WSC4 (Cell wall integrity and stress response component 4), Saccharomyces cerevisiae

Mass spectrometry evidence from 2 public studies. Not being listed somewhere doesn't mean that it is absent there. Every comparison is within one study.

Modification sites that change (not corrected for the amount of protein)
• S498 phosphorylation (P38739): rapamycin for 1 h vs untreated, in npr1 deletion cells, in Saccharomyces cerevisiae cells grown in synthetic dextrose complete medium: 1.7x higher (n=3)
• S500 phosphorylation (P38739): rapamycin for 1 h vs untreated, in npr1 deletion cells, in Saccharomyces cerevisiae cells grown in synthetic dextrose complete medium: 2.1x higher (n=3)
• S500 phosphorylation (P38739): nitrogen starvation vs exponential growth, wild type, in Saccharomyces cerevisiae wild-type cells grown in synthetic dextrose complete medium: 1.8x lower (n=6)
• S502 phosphorylation (P38739): rim15 deletion vs wild type, both treated with rapamycin for 1 h, in Saccharomyces cerevisiae cells grown in synthetic dextrose complete medium: 4.6x lower (n=3)
• S502 phosphorylation (P38739): nitrogen starvation vs exponential growth, wild type, in Saccharomyces cerevisiae wild-type cells grown in synthetic dextrose complete medium: 1.8x lower (n=6)
• S509 phosphorylation (P38739): rapamycin for 1 h vs untreated, in npr1 deletion cells, in Saccharomyces cerevisiae cells grown in synthetic dextrose complete medium: 1.6x higher (n=3)
• S514 phosphorylation (P38739): rim15 deletion vs wild type, both treated with rapamycin for 1 h, in Saccharomyces cerevisiae cells grown in synthetic dextrose complete medium: 2.5x lower (n=3)
• S514 phosphorylation (P38739): nitrogen starvation vs exponential growth, wild type, in Saccharomyces cerevisiae wild-type cells grown in synthetic dextrose complete medium: 1.6x higher (n=6)
• S541 phosphorylation (P38739): nitrogen starvation vs exponential growth, wild type, in Saccharomyces cerevisiae wild-type cells grown in synthetic dextrose complete medium: 1.6x lower (n=6)
• S588 phosphorylation (P38739): rim15 deletion vs wild type, both treated with rapamycin for 1 h, in Saccharomyces cerevisiae cells grown in synthetic dextrose complete medium: 2.2x lower (n=3)
• T490 phosphorylation (P38739): nitrogen starvation vs exponential growth, wild type, in Saccharomyces cerevisiae wild-type cells grown in synthetic dextrose complete medium: 1.6x lower (n=6)